**Rab3b-APEX2 versus cytosolic APEX2 proximity labelling in human umbilical vein endothelial cells**

Human umbilical vein endothelial cells were made to express APEX2 fused to Rab3b, a Rab GTPase associated with Weibel-Palade bodies, the secretory granules that store von Willebrand factor. Brief treatment with biotin-phenol and hydrogen peroxide biotinylates neighbouring proteins, which were then pulled down with streptavidin. Comparison is against a cytosolic APEX2 with a nuclear export signal, which labels the general cytoplasm.

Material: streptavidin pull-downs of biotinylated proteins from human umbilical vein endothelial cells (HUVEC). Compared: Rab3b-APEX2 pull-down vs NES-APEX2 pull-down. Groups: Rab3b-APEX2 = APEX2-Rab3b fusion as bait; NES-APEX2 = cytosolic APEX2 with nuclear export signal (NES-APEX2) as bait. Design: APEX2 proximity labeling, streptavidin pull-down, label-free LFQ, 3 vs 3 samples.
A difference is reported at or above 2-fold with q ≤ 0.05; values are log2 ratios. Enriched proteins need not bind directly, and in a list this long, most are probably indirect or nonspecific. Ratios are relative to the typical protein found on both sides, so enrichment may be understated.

Of 2845 proteins tested, 108 were enriched.

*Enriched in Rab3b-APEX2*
gene_name	accession	description	log2_ratio	same_direction_in
MAN1B1	Q9UKM7	Endoplasmic reticulum mannosyl-oligosaccharide 1,2-alpha-mannosidase	+4.1	3/3
RAB3D	O95716	Ras-related protein Rab-3D	+4.1	3/3
SYTL4	Q96C24	Synaptotagmin-like protein 4	+4.1	3/3
PDXDC1	Q6P996	Pyridoxal-dependent decarboxylase domain-containing protein 1	+4.0	3/3
STXBP1	P61764	Syntaxin-binding protein 1	+3.7	3/3
TGOLN2	O43493	Trans-Golgi network integral membrane protein 2	+3.5	3/3
RAB27A	P51159	Ras-related protein Rab-27A	+3.5	3/3
GOSR1	O95249	Golgi SNAP receptor complex member 1	+3.3	3/3
ACBD3	Q9H3P7	Golgi resident protein GCP60	+3.2	3/3
ZDHHC13	Q8IUH4	Palmitoyltransferase ZDHHC13	+3.2	3/3
DYM	Q7RTS9	Dymeclin	+3.1	3/3
TRIP11	Q15643	Thyroid receptor-interacting protein 11	+3.0	3/3
TMF1	P82094	TATA element modulatory factor	+3.0	3/3
NPDC1	Q9NQX5	Neural proliferation differentiation and control protein 1	+2.9	3/3
SLC30A6	Q6NXT4	Zinc transporter 6	+2.8	3/3
ZDHHC17	Q8IUH5	Palmitoyltransferase ZDHHC17	+2.8	3/3
SLC30A5	Q8TAD4	Proton-coupled zinc antiporter SLC30A5	+2.7	3/3
CPD	O75976	Carboxypeptidase D	+2.6	3/3
ATP9A	O75110	Probable phospholipid-transporting ATPase IIA	+2.5	3/3
VTI1A	Q96AJ9	Vesicle transport through interaction with t-SNAREs homolog 1A	+2.5	3/3
SLC35E1	Q96K37	Solute carrier family 35 member E1	+2.4	3/3
GOLGA5	Q8TBA6	Golgin subfamily A member 5	+2.4	3/3
ZFPL1	O95159	Zinc finger protein-like 1	+2.3	3/3
APOL2	Q9BQE5	Apolipoprotein L2	+2.2	3/3
RAB6A	P20340	Ras-related protein Rab-6A	+2.2	3/3
MYRIP	Q8NFW9	Rab effector MyRIP	+2.2	3/3
ATP6V0A2	Q9Y487	V-type proton ATPase 116 kDa subunit a 2	+2.1	3/3
ARFIP2	P53365	Arfaptin-2	+2.1	3/3
NAPG	Q99747	Gamma-soluble NSF attachment protein	+2.1	3/3
UGCG	Q16739	Ceramide glucosyltransferase	+2.1	3/3
VPS13B	Q7Z7G8	Intermembrane lipid transfer protein VPS13B	+2.1	3/3
COG5	Q9UP83	Conserved oligomeric Golgi complex subunit 5	+2.1	3/3
GOLGA4	Q13439	Golgin subfamily A member 4	+2.0	3/3
DNAJC5	Q9H3Z4	DnaJ homolog subfamily C member 5	+2.0	3/3
GOPC	Q9HD26	Golgi-associated PDZ and coiled-coil motif-containing protein	+2.0	3/3
GOLGB1	Q14789	Golgin subfamily B member 1	+1.9	3/3
SYAP1	Q96A49	Synapse-associated protein 1	+1.9	3/3
SCAMP3	O14828	Secretory carrier-associated membrane protein 3	+1.9	3/3
CRACR2A	Q9BSW2	EF-hand calcium-binding domain-containing protein 4B	+1.9	3/3
TM9SF3	Q9HD45	Transmembrane 9 superfamily member 3	+1.9	3/3
LMAN2	Q12907	Vesicular integral-membrane protein VIP36	+1.8	3/3
CUX1	P39880	Homeobox protein cut-like 1	+1.8	3/3
GOLGA3	Q08378	Golgin subfamily A member 3	+1.8	3/3
YIF1B	Q5BJH7	Protein YIF1B	+1.8	3/3
SCFD1	Q8WVM8	Sec1 family domain-containing protein 1	+1.7	3/3
GOLPH3	Q9H4A6	Golgi phosphoprotein 3	+1.7	3/3
STX3	Q13277	Syntaxin-3	+1.7	3/3
TBC1D22A	Q8WUA7	TBC1 domain family member 22A	+1.7	3/3
MYO5C	Q9NQX4	Unconventional myosin-Vc	+1.7	3/3
PLEKHA3	Q9HB20	Pleckstrin homology domain-containing family A member 3	+1.7	2/2
ICAM2	P13598	Intercellular adhesion molecule 2	+1.7	3/3
RHOA	P61586	Transforming protein RhoA	+1.7	3/3
RHBDD2	Q6NTF9	Rhomboid domain-containing protein 2	+1.7	3/3
APLP2	Q06481	Amyloid beta precursor like protein 2	+1.6	3/3
STX5	Q13190	Syntaxin-5	+1.6	3/3
APP	P05067	Amyloid-beta precursor protein	+1.6	3/3
ATP2C1	P98194	Calcium-transporting ATPase type 2C member 1	+1.6	3/3
STX16	O14662	Syntaxin-16	+1.6	3/3
OCIAD1	Q9NX40	OCIA domain-containing protein 1	+1.6	3/3
RHOC	P08134	Rho-related GTP-binding protein RhoC	+1.6	3/3
GCC2	Q8IWJ2	GRIP and coiled-coil domain-containing protein 2	+1.5	3/3
USO1	O60763	General vesicular transport factor p115	+1.5	3/3
COG7	P83436	Conserved oligomeric Golgi complex subunit 7	+1.5	3/3
ZDHHC21	Q8IVQ6	Palmitoyltransferase ZDHHC21	+1.5	3/3
PTPN9	P43378	Tyrosine-protein phosphatase non-receptor type 9	+1.5	3/3
COG3	Q96JB2	Conserved oligomeric Golgi complex subunit 3	+1.5	3/3
RAB11B	Q15907	Ras-related protein Rab-11B	+1.5	3/3
GOSR2	O14653	Golgi SNAP receptor complex member 2	+1.5	3/3
SPIRE1	Q08AE8	Protein spire homolog 1	+1.4	3/3
PLVAP	Q9BX97	Plasmalemma vesicle-associated protein	+1.4	3/3
COG6	Q9Y2V7	Conserved oligomeric Golgi complex subunit 6	+1.4	3/3
SNAP29	O95721	Synaptosomal-associated protein 29	+1.4	3/3
PRRC1	Q96M27	Protein PRRC1	+1.4	3/3
GIMAP7	Q8NHV1	GTPase IMAP family member 7	+1.3	3/3
VAMP3/VAMP2	Q15836	Vesicle-associated membrane protein 3	+1.3	3/3
MON2	Q7Z3U7	Protein MON2 homolog	+1.3	3/3
SCD	O00767	Stearoyl-CoA desaturase	+1.3	3/3
ARL1	P40616	ADP-ribosylation factor-like protein 1	+1.3	3/3
UBE2J1	Q9Y385	Ubiquitin-conjugating enzyme E2 J1	+1.3	3/3
OCRL	Q01968	Inositol polyphosphate 5-phosphatase OCRL	+1.2	3/3
LAMP1	P11279	Lysosome-associated membrane glycoprotein 1	+1.2	3/3
PODXL	O00592	Podocalyxin	+1.2	3/3
TMEM43	Q9BTV4	Transmembrane protein 43	+1.2	3/3
BSDC1	Q9NW68	BSD domain-containing protein 1	+1.2	3/3
VPS45	Q9NRW7	Vacuolar protein sorting-associated protein 45	+1.2	3/3
YIF1A	O95070	Protein YIF1A	+1.2	3/3
ARHGAP1	Q07960	Rho GTPase-activating protein 1	+1.1	3/3
EMD	P50402	Emerin	+1.1	3/3
SCAMP1	O15126	Secretory carrier-associated membrane protein 1	+1.1	3/3
GCC1	Q96CN9	GRIP and coiled-coil domain-containing protein 1	+1.1	3/3
ARF1/ARF3	P84077	ADP-ribosylation factor 1	+1.1	3/3
ATP6V0D1	P61421	V-type proton ATPase subunit d 1	+1.1	3/3
COG1	Q8WTW3	Conserved oligomeric Golgi complex subunit 1	+1.1	3/3
RAB32	Q13637	Ras-related protein Rab-32	+1.1	3/3
GIMAP1	Q8WWP7	GTPase IMAP family member 1	+1.1	3/3
SLC30A7	Q8NEW0	Zinc transporter 7	+1.0	3/3
ADAM9	Q13443	Disintegrin and metalloproteinase domain-containing protein 9	+1.0	3/3
PI4KB	Q9UBF8	Phosphatidylinositol 4-kinase beta	+1.0	3/3
RMDN3	Q96TC7	Regulator of microtubule dynamics protein 3	+1.0	3/3

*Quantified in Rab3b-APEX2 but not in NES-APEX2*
symbol	accession	protein	replicates_detected
YIPF4	Q9BSR8	Protein YIPF4	3/3
BET1	O15155	BET1 homolog	3/3
RAB43	Q86YS6	Ras-related protein Rab-43	3/3
CD63	P08962	CD63 antigen	3/3
TRIM4	Q9C037	E3 ubiquitin-protein ligase TRIM4	3/3
SFT2D3	Q587I9	Vesicle transport protein SFT2C	3/3
ANKRD52	Q8NB46	Serine/threonine-protein phosphatase 6 regulatory ankyrin repeat subunit C	3/3
RIC1	Q4ADV7	Guanine nucleotide exchange factor subunit RIC1	3/3
GDPD5	Q8WTR4	Glycerophosphodiester phosphodiesterase domain-containing protein 5	3/3

The enriched proteins include the Weibel-Palade body regulators Rab27a, Rab3D, MyRIP, synaptotagmin-like protein 4, STXBP1 and CRACR2A, and the granule membrane tetraspanin CD63 was detected with the Rab3b bait but not with cytosolic APEX2. Golgi and trans-Golgi network residents such as TGOLN2, GOSR1, GCP60 (ACBD3), TRIP11, TMF1 and the palmitoyltransferases ZDHHC13 and ZDHHC17 are prominent too, reflecting where these granules form. Because the bait is overexpressed, part of the Golgi signal may come from the fusion protein in transit.